== Pop4 – Ribonuclease P protein subunit p29 in Rattus norvegicus ==

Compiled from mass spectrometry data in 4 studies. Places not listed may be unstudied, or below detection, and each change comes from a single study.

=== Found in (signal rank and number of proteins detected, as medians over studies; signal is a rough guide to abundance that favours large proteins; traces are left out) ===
- R28 cells — rank 2100 of 4200 (1 study)
- INS-1E cells — rank 4600 of 10000 (1 study)
- NR8383 cells — rank 3800 of 6000 (1 study)
- heart primordium — rank 4600 of 7200 (1 study)

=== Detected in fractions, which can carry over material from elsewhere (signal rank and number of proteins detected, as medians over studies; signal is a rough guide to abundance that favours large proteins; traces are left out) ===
- INS-1E cells, nucleus — rank 1300 of 9300 (1 study)

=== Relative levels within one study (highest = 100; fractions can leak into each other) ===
- fractions of INS-1E cells: nucleus 100, whole 11, cytoplasm 7, membranes 5

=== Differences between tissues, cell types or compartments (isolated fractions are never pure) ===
- Rattus norvegicus INS-1E cells; cytoplasm vs total lysate: 2.2× lower (n=3)
- Rattus norvegicus INS-1E cells; membrane fraction vs total lysate: 2.9× lower (n=3)
- Rattus norvegicus INS-1E cells; nucleus vs total lysate: 8.3× higher (n=3)